Title: f2 (Prothrombin), Sparus aurata

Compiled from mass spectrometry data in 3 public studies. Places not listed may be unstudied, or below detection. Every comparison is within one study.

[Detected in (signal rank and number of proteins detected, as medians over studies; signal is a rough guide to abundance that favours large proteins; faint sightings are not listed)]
liver [rank 500 of 1600 (1 study)]
skin mucus [rank 1100 of 3000 (1 study)]

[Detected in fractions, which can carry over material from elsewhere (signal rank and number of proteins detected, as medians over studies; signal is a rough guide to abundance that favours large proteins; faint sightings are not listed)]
blood plasma, depleted of abundant proteins (Sparus aurata with Sparicotyle chrysophrii) [rank 10 of 210 (1 study)]
blood plasma, depleted of abundant proteins [rank 13 of 210 (1 study)]